APZ42_029208 (Signal transducing adapter molecule 1) in Daphnia magna

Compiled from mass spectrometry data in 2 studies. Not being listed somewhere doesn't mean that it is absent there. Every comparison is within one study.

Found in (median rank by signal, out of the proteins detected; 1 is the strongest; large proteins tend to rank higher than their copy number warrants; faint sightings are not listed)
  gut; rank 2300 of 5000 (1 study)
  whole organism; rank 1600 of 2300 (1 study)
  whole body; rank 2600 of 4400 (1 study)